# Vaccinia virus Protein OPG164 (OPG164) [P68619]

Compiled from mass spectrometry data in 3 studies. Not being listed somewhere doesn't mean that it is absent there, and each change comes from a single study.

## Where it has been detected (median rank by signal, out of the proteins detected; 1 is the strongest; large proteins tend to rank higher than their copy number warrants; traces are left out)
- HFFF-TERT fibroblasts (Homo sapiens with Vaccinia virus): no. 2500 of 7200 (1 study)

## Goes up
- vaccinia virus 4 h vs 18 h mock — human HFFF-TERT fibroblasts — 3.9-fold (n=3)
- vaccinia virus 6 h vs 18 h mock — human HFFF-TERT fibroblasts — 7.3-fold (n=3)
- vaccinia virus 8 h vs 18 h mock — human HFFF-TERT fibroblasts — 10-fold (n=3)
- vaccinia virus 12 h vs 18 h mock — human HFFF-TERT fibroblasts — 14-fold (n=3); this study has 2 more such comparisons
- vaccinia virus infection (18 h) vs mock — human HFFF-TERT fibroblasts, cell-surface glycoprotein enrichment — 17-fold (n=2)
- vvDD-IL15 vaccinia virus infection vs mock — human PANC-1 pancreatic carcinoma cells — 2.6-fold (n=4)
- vvDD-IL2 vaccinia virus infection vs mock — human PANC-1 pancreatic carcinoma cells — 2.8-fold (n=4)

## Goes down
- MG132 (from 2 h after infection) vs no MG132, in vaccinia virus infection at 12 h — human HFFF-TERT fibroblasts — 1.5-fold (n=3)

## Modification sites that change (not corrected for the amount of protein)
- S160 phosphorylation (P68619): vvDD-IL2 vaccinia virus infection vs mock — human PANC-1 pancreatic carcinoma cells — 4-fold higher (n=4)
- S173 phosphorylation (P68619): vvDD-IL2 vaccinia virus infection vs mock — human PANC-1 pancreatic carcinoma cells — 4.5-fold higher (n=4)
- S175 phosphorylation (P68619): vvDD-IL2 vaccinia virus infection vs mock — human PANC-1 pancreatic carcinoma cells — 3.8-fold higher (n=4)
- S197 phosphorylation (P68619): vvDD-IL2 vaccinia virus infection vs mock — human PANC-1 pancreatic carcinoma cells — 3.4-fold higher (n=4)
- S215 phosphorylation (P68619): vvDD-IL2 vaccinia virus infection vs mock — human PANC-1 pancreatic carcinoma cells — 2.8-fold higher (n=4)
- S216 phosphorylation (P68619): vvDD-IL2 vaccinia virus infection vs mock — human PANC-1 pancreatic carcinoma cells — 1.8-fold higher (n=4)
- S219 phosphorylation (P68619): vvDD-IL2 vaccinia virus infection vs mock — human PANC-1 pancreatic carcinoma cells — 2-fold higher (n=4)
- S48 phosphorylation (P68619): vvDD-IL2 vaccinia virus infection vs mock — human PANC-1 pancreatic carcinoma cells — 7.7-fold higher (n=4)
- S49 phosphorylation (P68619): vvDD-IL2 vaccinia virus infection vs mock — human PANC-1 pancreatic carcinoma cells — 3.6-fold higher (n=4)
- S51 phosphorylation (P68619): vvDD-IL2 vaccinia virus infection vs mock — human PANC-1 pancreatic carcinoma cells — 4.5-fold higher (n=4)
- S52 phosphorylation (P68619): vvDD-IL2 vaccinia virus infection vs mock — human PANC-1 pancreatic carcinoma cells — 3.1-fold higher (n=4)
- S55 phosphorylation (P68619): vvDD-IL2 vaccinia virus infection vs mock — human PANC-1 pancreatic carcinoma cells — 12-fold higher (n=4)
- S62 phosphorylation (P68619): vvDD-IL2 vaccinia virus infection vs mock — human PANC-1 pancreatic carcinoma cells — 2.2-fold higher (n=4)
- S69 phosphorylation (P68619): vvDD-IL2 vaccinia virus infection vs mock — human PANC-1 pancreatic carcinoma cells — 2.7-fold higher (n=4)
- Y200 phosphorylation (P68619): vvDD-IL2 vaccinia virus infection vs mock — human PANC-1 pancreatic carcinoma cells — 2.8-fold higher (n=4)